TNC – Tenascin C in Bos taurus [F1MRZ6]

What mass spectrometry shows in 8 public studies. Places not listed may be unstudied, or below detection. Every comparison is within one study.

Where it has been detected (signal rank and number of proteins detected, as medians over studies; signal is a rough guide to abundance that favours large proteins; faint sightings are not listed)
- arcuate nucleus | #220 of 4300 (1 study)
- anterior pituitary | #420 of 3800 (1 study)
- rumen epithelium | #380 of 3000 (1 study)
- corpus luteum | #1100 of 1700 (1 study)
- myoblasts | #2900 of 4800 (1 study)

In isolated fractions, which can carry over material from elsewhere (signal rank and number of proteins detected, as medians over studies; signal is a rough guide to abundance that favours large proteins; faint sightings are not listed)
- articular cartilage, culture medium | #52 of 470 (1 study)
- bone, guanidine HCl extract | #66 of 620 (1 study)
- bone, hydroxylamine extract of residue | #77 of 290 (1 study)
- oviduct, decellularized extracellular matrix | #240 of 2500 (1 study)
- bone, hydroxylamine extract | #100 of 410 (1 study)
- endometrium, decellularized extracellular matrix | #400 of 1900 (1 study)
- ovarian cortex, decellularized extracellular matrix | #400 of 1900 (1 study)

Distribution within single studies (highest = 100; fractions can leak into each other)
- oviduct decellularized extracellular matrix 100, endometrium decellularized extracellular matrix 46, ovarian cortex decellularized extracellular matrix 44, ovarian medulla decellularized extracellular matrix 12

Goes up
- culture medium of knee articular cartilage explants from 1-2-week-old calves | TNFα/IL-6/sIL-6R cytokines vs untreated | 1.6-fold (n=3)
- culture medium of knee articular cartilage explants from 1-2-week-old calves | injury plus cytokines vs untreated | 3.2-fold (n=3)

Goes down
- anterior pituitary gland of 21-week-old Angus heifer calves | high plane of nutrition vs moderate plane of nutrition | 1.6-fold (n=12)

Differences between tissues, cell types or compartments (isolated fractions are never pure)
- Bos taurus decellularized extracellular matrix | endometrium vs oviduct | 2.2-fold lower (n=10)
- Bos taurus decellularized extracellular matrix | ovarian cortex vs ovarian medulla | 3.2-fold higher (n=10)